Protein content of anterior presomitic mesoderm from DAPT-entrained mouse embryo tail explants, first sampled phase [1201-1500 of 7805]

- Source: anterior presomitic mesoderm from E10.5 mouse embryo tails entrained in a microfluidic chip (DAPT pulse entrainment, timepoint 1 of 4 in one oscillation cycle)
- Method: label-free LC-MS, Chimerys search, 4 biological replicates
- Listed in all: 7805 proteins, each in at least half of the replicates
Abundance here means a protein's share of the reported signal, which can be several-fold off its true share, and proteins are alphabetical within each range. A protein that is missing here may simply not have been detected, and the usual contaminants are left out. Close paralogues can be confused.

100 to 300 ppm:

| gene | protein id | description |
| --- | --- | --- |
| Akr1a1 | Q3UJW9 | Putative uncharacterized protein |
| Aldh9a1 | A7VL18 | Gamma-aminobutyraldehyde dehydrogenase |
| Anapc1 | B7ZNX2 | Anaphase promoting complex subunit 1 |
| Ap2a2 | Q69ZW4 | MKIAA0899 protein |
| Ap3b1 | Q9Z1T1 | AP-3 complex subunit beta-1 |
| Apoa1 | Q00623 | Apolipoprotein A-I |
| Arhgap10 | Q6Y5D8 | Rho GTPase-activating protein 10 |
| Arid3b | Q9Z1N7 | AT-rich interactive domain-containing protein 3B |
| Arpc4 | P59999 | Actin-related protein 2/3 complex subunit 4 |
| Atp2b1 | G5E829 | Plasma membrane calcium-transporting ATPase 1 |
| Atpif1 | E9PV44 | ATPase inhibitor, mitochondrial |
| Bag6 | Q9Z1R2 | Large proline-rich protein BAG6 |
| Birc6 | A0A1S6GWH6 | Uncharacterized protein |
| Cald1 | Q8VCQ8 | Caldesmon 1 |
| Casp6 | O08738 | Caspase-6 |
| Cct6b | Q497N0 | Chaperonin containing Tcp1, subunit 6b (Zeta) |
| Cdc42bpb | B2RQQ7 | CDC42 binding protein kinase beta |
| Cdc73 | Q8JZM7 | Parafibromin |
| Cdk2 | P97377 | Cyclin-dependent kinase 2 |
| Chtop | Q9CY57 | Chromatin target of PRMT1 protein |
| Chuk | E9QNL4 | Inhibitor of nuclear factor kappa-B kinase subunit alpha |
| Clint1 | Q5SUH7 | Clathrin interactor 1 |
| COX2 | A0A075DC90 | Cytochrome c oxidase subunit 2 |
| Cox6b1 | P56391 | Cytochrome c oxidase subunit 6B1 |
| Cpne1 | Q8C166 | Copine-1 |
| Cpne3 | Q8BT60 | Copine-3 |
| Cpsf2 | O35218 | Cleavage and polyadenylation specificity factor subunit 2 |
| Cpsf3 | Q3U057 | Putative uncharacterized protein |
| Crnkl1 | P63154 | Crooked neck-like protein 1 |
| Crocc | Q8CJ40 | Rootletin |
| Ctr9 | Q62018 | RNA polymerase-associated protein CTR9 homolog |
| Cul7 | A9C491 | Cullin 7 |
| Cyb5a | Q544Z9 | Cytochrome b-5, isoform CRA_d |
| Cyp51a1 | Q8K0C4 | Lanosterol 14-alpha demethylase |
| Dbnl | Q62418 | Drebrin-like protein |
| Ddi2 | A2ADY9 | Protein DDI1 homolog 2 |
| Ddx18 | B2RUM8 | RNA helicase |
| Ddx27 | Q921N6 | Probable ATP-dependent RNA helicase DDX27 |
| Dhx29 | Q6PGC1 | ATP-dependent RNA helicase DHX29 |
| Dnajc9 | Q91WN1 | DnaJ homolog subfamily C member 9 |
| Drg2 | Q9QXB9 | Developmentally-regulated GTP-binding protein 2 |
| Ecpas | Q6PDI5 | Proteasome adapter and scaffold protein ECM29 |
| Edf1 | Q9JMG1 | Endothelial differentiation-related factor 1 |
| Ehmt2 | A2CG76 | Histone-lysine N-methyltransferase EHMT2 |
| Eif3k | Q9DBZ5 | Eukaryotic translation initiation factor 3 subunit K |
| Eml4 | F8WJ93 | Echinoderm microtubule-associated protein-like 4 |
| Epha4 | Q03137 | Ephrin type-A receptor 4 |
| Exosc10 | P56960 | Exosome complex component 10 |
| Fhl1 | A2AEX6 | Four and a half LIM domains protein 1 |
| Fkbp10 | Q61576 | Peptidyl-prolyl cis-trans isomerase FKBP10 |
| Flnc | Q8VHX6 | Filamin-C |
| Gdi1 | P50396 | Rab GDP dissociation inhibitor alpha |
| Gfm1 | Q8K0D5 | Elongation factor G, mitochondrial |
| Gmpr | Q9DCZ1 | GMP reductase 1 |
| Gmpr2 | Q99L27 | GMP reductase 2 |
| Gnl3 | Q8CI11 | Guanine nucleotide-binding protein-like 3 |
| Gsk3b | E9QAQ5 | Glycogen synthase kinase-3 beta |
| Gsta4 | P24472 | Glutathione S-transferase A4 |
| Gstm5 | P48774 | Glutathione S-transferase Mu 5 |
| Heatr1 | G3X9B1 | HEAT repeat containing 1 |
| Hmcn1 | D3YXG0 | Hemicentin-1 |
| Hnrnph3 | D3Z3N4 | Heterogeneous nuclear ribonucleoprotein H3 |
| Igf1r | Q60751 | Insulin-like growth factor 1 receptor |
| Itpa | Q9D892 | Inosine triphosphate pyrophosphatase |
| Kif2c | Q8BU22 | Kinesin-like protein |
| Klc1 | Q8CD76 | Kinesin light chain 1 |
| Larp1 | Q6ZQ58 | La-related protein 1 |
| Lig3 | K4DI59 | DNA ligase |
| Lman1 | Q3U944 | Putative uncharacterized protein |
| Lsm8 | Q6ZWM4 | U6 snRNA-associated Sm-like protein LSm8 |
| Mat2b | Q99LB6 | Methionine adenosyltransferase 2 subunit beta |
| Mccc1 | Q99MR8 | Methylcrotonoyl-CoA carboxylase subunit alpha, mitochondrial |
| Msi2 | Q920Q6 | RNA-binding protein Musashi homolog 2 |
| Mtdh | Q80WJ7 | Protein LYRIC |
| Napa | Q9DB05 | Alpha-soluble NSF attachment protein |
| Ndufa10 | Q99LC3 | NADH dehydrogenase [ubiquinone] 1 alpha subcomplex subunit 10, mitochondrial |
| Ndufs3 | Q9DCT2 | NADH dehydrogenase [ubiquinone] iron-sulfur protein 3, mitochondrial |
| Nit1 | Q8VDK1 | Deaminated glutathione amidase |
| Nmt1 | O70310 | Glycylpeptide N-tetradecanoyltransferase 1 |
| Nomo1 | Q6GQT9 | BOS complex subunit NOMO1 |
| Nsf | P46460 | Vesicle-fusing ATPase |
| Nudcd2 | Q9CQ48 | NudC domain-containing protein 2 |
| Nup54 | Q8BTS4 | Nuclear pore complex protein Nup54 |
| Nup85 | Q8R480 | Nuclear pore complex protein Nup85 |
| Nvl | Q9DBY8 | Nuclear valosin-containing protein-like |
| Pafah1b3 | Q3TJC2 | Platelet-activating factor acetylhydrolase, isoform 1b, alpha1 subunit, isoform CRA_a |
| Pbdc1 | Q9D0B6 | Protein PBDC1 |
| Pcm1 | B2RSW8 | Pericentriolar material 1 |
| Pdcd4 | Q61823 | Programmed cell death protein 4 |
| Pdgfra | P26618 | Platelet-derived growth factor receptor alpha |
| Pgls | Q9CQ60 | 6-phosphogluconolactonase |
| Plcg1 | Q62077 | 1-phosphatidylinositol 4,5-bisphosphate phosphodiesterase gamma-1 |
| Polr2e | Q80UW8 | DNA-directed RNA polymerases I, II, and III subunit RPABC1 |
| Prpf31 | Q8CCF0 | U4/U6 small nuclear ribonucleoprotein Prp31 |
| Ptpa | P58389 | Serine/threonine-protein phosphatase 2A activator |
| Pum1 | Q3UR00 | Putative uncharacterized protein |
| Pum2 | Q3UR91 | Pumilio homolog 2 |
| Pum3 | A0A0N4SUH4 | Pumilio homolog 3 |
| Pycr3 | Q9DCC4 | Pyrroline-5-carboxylate reductase 3 |
| Rab35 | Q6PHN9 | Ras-related protein Rab-35 |
| Rab5c | Q3TJ39 | Putative uncharacterized protein |
| Rbm10 | Q99KG3 | RNA-binding protein 10 |
| Rbm22 | Q8BHS3 | Pre-mRNA-splicing factor RBM22 |
| Rbm28 | Q8CGC6 | RNA-binding protein 28 |
| Rbp1 | Q58EU7 | Putative uncharacterized protein |
| Rif1 | Q6PR54 | Telomere-associated protein RIF1 |
| Rnf40 | Q3U319 | E3 ubiquitin-protein ligase BRE1B |
| Rnmt | Q9D0L8 | mRNA cap guanine-N(7) methyltransferase |
| Rpa2 | Q62193 | Replication protein A 32 kDa subunit |
| Rrs1 | Q80U76 | MKIAA0112 protein |
| S100a11 | P50543 | Protein S100-A11 |
| Samhd1 | Q60710 | Deoxynucleoside triphosphate triphosphohydrolase SAMHD1 |
| Sar1a | Q99JZ4 | GTP-binding protein SAR1a |
| Sec23ip | G3X928 | SEC23-interacting protein |
| Sec61b | Q9CQS8 | Protein transport protein Sec61 subunit beta |
| Sf3a2 | G3UVU2 | Splicing factor 3A subunit 2 |
| Sgpl1 | Q3UDJ2 | Putative uncharacterized protein |
| Sin3a | Q60520 | Paired amphipathic helix protein Sin3a |
| Slk | A2RRK3 | Slk protein |
| Snx12 | Q3V2H3 | Putative uncharacterized protein |
| Spcs2 | Q9CYN2 | Signal peptidase complex subunit 2 |
| Srsf5 | Q9D8S5 | MCG7614, isoform CRA_c |
| Stt3a | A0A1S6GWK0 | Uncharacterized protein |
| Sympk | Q80X82 | Symplekin |
| Tbl3 | Q8C4J7 | Transducin beta-like protein 3 |
| Tenm4 | Q3UHK6 | Teneurin-4 |
| Tfam | P40630 | Transcription factor A, mitochondrial |
| Thoc1 | Q8R3N6 | THO complex subunit 1 |
| Timm44 | O35857 | Mitochondrial import inner membrane translocase subunit TIM44 |
| Tpd52l2 | Q9CYZ2 | Tumor protein D54 |
| Tut4 | A2A8R7 | Terminal uridylyltransferase 4 |
| Ugp2 | Q91ZJ5 | UTP--glucose-1-phosphate uridylyltransferase |
| Uqcrh | P99028 | Cytochrome b-c1 complex subunit 6, mitochondrial |
| Usp10 | P52479 | Ubiquitin carboxyl-terminal hydrolase 10 |
| Vrk1 | Q80X41 | Serine/threonine-protein kinase VRK1 |
| Wdr3 | Q8BHB4 | WD repeat-containing protein 3 |
| Wdr5 | P61965 | WD repeat-containing protein 5 |
| Wiz | F6ZBR8 | Protein Wiz |
| Xpo7 | Q9EPK7 | Exportin-7 |
| Zfp326 | A0A0R4J098 | Zinc finger protein 326 |
| Zfr | O88532 | Zinc finger RNA-binding protein |
| Zmynd8 | A2A483 | Zinc finger, MYND-type-containing 8 |
| Znf207 | Q9JMD0 | BUB3-interacting and GLEBS motif-containing protein ZNF207 |

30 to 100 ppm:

| gene | accession | protein name |
| --- | --- | --- |
| Acad9 | Q8JZN5 | Complex I assembly factor ACAD9, mitochondrial |
| Add1 | Q8K232 | Adducin 1 (Alpha) |
| Adrm1 | A0A1S6GWG3 | Uncharacterized protein |
| Ago2 | Q8CJG0 | Protein argonaute-2 |
| Agps | A2AL50 | Alkylglycerone-phosphate synthase |
| Anxa3 | O35639 | Annexin A3 |
| Ap3d1 | O54774 | AP-3 complex subunit delta-1 |
| Arglu1 | Q3UL36 | Arginine and glutamate-rich protein 1 |
| Arid3a | Q62431 | AT-rich interactive domain-containing protein 3A |
| Ash2l | Q3UJY9 | Putative uncharacterized protein |
| Atp5mg | Q9CPQ8 | ATP synthase F(0) complex subunit g, mitochondrial |
| Atp6v1e1 | P50518 | V-type proton ATPase subunit E 1 |
| Brix1 | Q9DCA5 | Ribosome biogenesis protein BRX1 homolog |
| Bysl | O54825 | Bystin |
| Ccdc124 | Q9D8X2 | Coiled-coil domain-containing protein 124 |
| Cd2ap | Q9JLQ0 | CD2-associated protein |
| Cdc16 | Q3TI84 | CDC16 cell division cycle 16 homolog (S. cerevisiae), isoform CRA_e |
| Cenpf | E9Q3P4 | Centromere protein F |
| Chd1 | P40201 | Chromodomain-helicase-DNA-binding protein 1 |
| Ckb | Q04447 | Creatine kinase B-type |
| Clta | Q6PFA2 | Clathrin light chain |
| Cluh | A0A0R4J140 | Clustered mitochondria protein homolog |
| Copg2 | Q9QXK3 | Coatomer subunit gamma-2 |
| Cox5a | P12787 | Cytochrome c oxidase subunit 5A, mitochondrial |
| Csk | P41241 | Tyrosine-protein kinase CSK |
| Cstf3 | Q99LI7 | Cleavage stimulation factor subunit 3 |
| Ctsd | Q8C243 | Putative uncharacterized protein |
| Cyc1 | Q9D0M3 | Cytochrome c1, heme protein, mitochondrial |
| Dbt | P53395 | Lipoamide acyltransferase component of branched-chain alpha-keto acid dehydrogenase complex, mitochondrial |
| Dhx8 | Q3UQQ4 | Putative uncharacterized protein |
| Diaph1 | Q5DTQ4 | MKIAA4062 protein |
| Dicer1 | F8VQ54 | Endoribonuclease Dicer |
| Dido1 | Q8C9B9 | Death-inducer obliterator 1 |
| Dnajc2 | P54103 | DnaJ homolog subfamily C member 2 |
| Dnajc3 | Q91YW3 | DnaJ homolog subfamily C member 3 |
| Dpf2 | Q61103 | Zinc finger protein ubi-d4 |
| Dtymk | P97930 | Thymidylate kinase |
| Dynll1 | P63168 | Dynein light chain 1, cytoplasmic |
| Eci1 | P42125 | Enoyl-CoA delta isomerase 1, mitochondrial |
| Eif2b3 | B1AUN2 | Eukaryotic translation initiation factor 2B, subunit 3 |
| Eif6 | Q3U818 | Eukaryotic translation initiation factor 6 |
| Eogt | Q8BYW9 | EGF domain-specific O-linked N-acetylglucosamine transferase |
| Eps15l1 | Q60902 | Epidermal growth factor receptor substrate 15-like 1 |
| Erp29 | P57759 | Endoplasmic reticulum resident protein 29 |
| Fam162a | Q9D6U8 | Protein FAM162A |
| Fmr1 | E9QAT0 | Synaptic functional regulator FMR1 |
| Fto | Q8BGW1 | Alpha-ketoglutarate-dependent dioxygenase FTO |
| Gja1 | P23242 | Gap junction alpha-1 protein |
| Gmfb | A7VJ98 | Glia maturation factor beta |
| Golgb1 | E9PVZ8 | Golgi autoantigen, golgin subfamily b, macrogolgin 1 |
| Gorasp2 | Q99JX3 | Golgi reassembly-stacking protein 2 |
| Gpc1 | Q9QZF2 | Glypican-1 |
| Gpx7 | Q99LJ6 | Glutathione peroxidase 7 |
| Grb2 | Q3U1Q4 | Putative uncharacterized protein |
| Gstm1 | P10649 | Glutathione S-transferase Mu 1 |
| Hat1 | Q8BY71 | Histone acetyltransferase type B catalytic subunit |
| Hirip3 | Q8BLH7 | HIRA-interacting protein 3 |
| Hk1 | P17710 | Hexokinase-1 |
| Hmbs | P22907 | Porphobilinogen deaminase |
| Hspa14 | Q99M31 | Heat shock 70 kDa protein 14 |
| Idh3g | P70404 | Isocitrate dehydrogenase [NAD] subunit gamma 1, mitochondrial |
| Ints1 | K3W4P2 | Integrator complex subunit 1 |
| Irf2bp1 | Q8R3Y8 | Interferon regulatory factor 2-binding protein 1 |
| Jup | Q02257 | Junction plakoglobin |
| Kdm5b | Q80Y84 | Lysine-specific demethylase 5B |
| Khdrbs3 | Q9R226 | KH domain-containing, RNA-binding, signal transduction-associated protein 3 |
| Kpna6 | Q8BH30 | Importin subunit alpha |
| Las1l | A2BE28 | Ribosomal biogenesis protein LAS1L |
| Lin28a | Q8K3Y3 | Protein lin-28 homolog A |
| Lpp | Q8BFW7 | Lipoma-preferred partner homolog |
| Lsm6 | Q542U7 | LSM6 homolog, U6 small nuclear RNA associated (S. cerevisiae) |
| Lypla2 | Q9WTL7 | Acyl-protein thioesterase 2 |
| Mad2l1 | Q5HZH8 | MAD2 mitotic arrest deficient-like 1 (Yeast) |
| Map1s | Q8C052 | Microtubule-associated protein 1S |
| Map4k4 | A0A0A6YW53 | Mitogen-activated protein kinase kinase kinase kinase 4 |
| Mapk3 | Q63844 | Mitogen-activated protein kinase 3 |
| Metap1 | Q8BP48 | Methionine aminopeptidase 1 |
| Mia3 | Q8BI84 | Transport and Golgi organization protein 1 homolog |
| Mical1 | Q8VDP3 | [F-actin]-monooxygenase MICAL1 |
| Mov10 | D3YVL0 | Putative helicase MOV-10 |
| Ncbp1 | Q3UYV9 | Nuclear cap-binding protein subunit 1 |
| Nckap1 | A2AS98 | Nck-associated protein 1 |
| Ndufa4 | Q62425 | Cytochrome c oxidase subunit NDUFA4 |
| Ndufb10 | Q9DCS9 | NADH dehydrogenase [ubiquinone] 1 beta subcomplex subunit 10 |
| Nemf | Q8CCP0 | Ribosome quality control complex subunit NEMF |
| Nifk | Q91VE6 | MKI67 FHA domain-interacting nucleolar phosphoprotein |
| Nob1 | Q148S3 | NIN1/RPN12 binding protein 1 homolog (S. cerevisiae) |
| Nt5c2 | E9Q9M1 | Cytosolic purine 5'-nucleotidase |
| Nup160 | Q9Z0W3 | Nuclear pore complex protein Nup160 |
| Oxsr1 | Q6P9R2 | Serine/threonine-protein kinase OSR1 |
| P4ha1 | Q3UF16 | Putative uncharacterized protein |
| Papola | Q3V141 | Putative uncharacterized protein |
| Pdia5 | Q921X9 | Protein disulfide-isomerase A5 |
| Pepd | A2RS23 | Peptidase D |
| Pfdn5 | Q6ZWY7 | Putative uncharacterized protein |
| Pgam5 | Q8BX10 | Serine/threonine-protein phosphatase PGAM5, mitochondrial |
| Picalm | Q570Z8 | MKIAA4114 protein |
| Pmpca | Q9DC61 | Mitochondrial-processing peptidase subunit alpha |
| Pogz | B9EIG6 | Pogo transposable element with ZNF domain |
| Ppih | Q4G0C5 | Peptidyl-prolyl cis-trans isomerase |
| Ppme1 | Q8BVQ5 | Protein phosphatase methylesterase 1 |
| Ppp1cc | Q3U7K1 | Serine/threonine-protein phosphatase |
| Ppp1r7 | Q3UM45 | Protein phosphatase 1 regulatory subunit 7 |
| Ppp2r5d | Q7TNL5 | Protein phosphatase 2, regulatory subunit B (B56), delta isoform, isoform CRA_a |
| Prdx3 | P20108 | Thioredoxin-dependent peroxide reductase, mitochondrial |
| Prkra | Q9WTX2 | Interferon-inducible double-stranded RNA-dependent protein kinase activator A |
| Prr14l | E9Q7C4 | Proline-rich 14-like |
| Psmg1 | Q9JK23 | Proteasome assembly chaperone 1 |
| Pus7 | Q91VU7 | Pseudouridylate synthase 7 homolog |
| Rab15 | Q0PD40 | Ras-related protein Rab-15 |
| Rab2a | Q0PD65 | RAB2, member RAS oncogene family |
| Rab4a | P56371 | Ras-related protein Rab-4A |
| Rbm6 | S4R1W5 | RNA-binding motif protein 6 |
| Rfc1 | Q5U4B1 | Replication factor C subunit 1 |
| Rfc5 | Q3UDK3 | Putative uncharacterized protein |
| Rhog | Q3UDZ1 | Putative uncharacterized protein |
| Rock2 | F8VPK5 | Rho-associated protein kinase |
| Rsf1 | E9PWW9 | Remodeling and spacing factor 1 |
| Scaf1 | Q5U4C3 | Splicing factor, arginine/serine-rich 19 |
| Scp2 | P32020 | Sterol carrier protein 2 |
| Sec13 | Q9D1M0 | Protein SEC13 homolog |
| Sec23b | Q3TIS3 | Putative uncharacterized protein |
| Seh1l | Q8R2U0 | Nucleoporin SEH1 |
| Sf3b6 | P59708 | Splicing factor 3B subunit 6 |
| Sfr1 | Q8BP27 | Swi5-dependent recombination DNA repair protein 1 homolog |
| Slc25a11 | Q5SX53 | Putative uncharacterized protein |
| Smarcb1 | Q6ZWP4 | Putative uncharacterized protein |
| Smc5 | Q8CG46 | Structural maintenance of chromosomes protein 5 |
| Smyd5 | Q3TYX3 | Protein-lysine N-trimethyltransferase SMYD5 |
| Snrpf | Q6NZQ3 | Snrpf protein |
| Sucla2 | Q3U6C7 | Succinate-CoA ligase subunit beta |
| Swap70 | Q6A028 | Switch-associated protein 70 |
| Thoc2 | B1AZI6 | THO complex subunit 2 |
| Thumpd1 | Q99J36 | THUMP domain-containing protein 1 |
| Tial1 | P70318 | Nucleolysin TIAR |
| Timm13 | P62075 | Mitochondrial import inner membrane translocase subunit Tim13 |
| Tma7 | Q8K003 | Translation machinery-associated protein 7 |
| Tmed7 | D3YZZ5 | Transmembrane p24-trafficking protein 7 |
| Trmt1 | Q3TX08 | tRNA (guanine(26)-N(2))-dimethyltransferase |
| Tsnax | Q9QZE7 | Translin-associated protein X |
| Txndc17 | Q9CQM5 | Thioredoxin domain-containing protein 17 |
| Uap1l1 | Q8BVK3 | Putative uncharacterized protein |
| Uba3 | Q8C878 | NEDD8-activating enzyme E1 catalytic subunit |
| Ube4b | Q9ES00 | Ubiquitin conjugation factor E4 B |
| Ubl4a | Q684Q9 | Ubiquitin-like protein GDX |
| Ubqln2 | Q9QZM0 | Ubiquilin-2 |
| Ubr5 | E9Q2H1 | E3 ubiquitin-protein ligase UBR5 |
| Vbp1 | P61759 | Prefoldin subunit 3 |
| Wdr12 | Q4V9X1 | Ribosome biogenesis protein WDR12 |
| Wdr18 | Q4VBE8 | WD repeat-containing protein 18 |
| Wdr43 | Q6ZQL4 | WD repeat-containing protein 43 |
| Wdr6 | Q3TEZ2 | Putative uncharacterized protein |
| Xab2 | Q3UKP5 | Putative uncharacterized protein |
| Xpnpep1 | Q3UE92 | Putative uncharacterized protein |
| Zmym2 | Q9CU65 | Zinc finger MYM-type protein 2 |
| Zmym4 | A2A791 | Zinc finger MYM-type protein 4 |
| Znf22 | Q9ERU3 | Zinc finger protein 22 |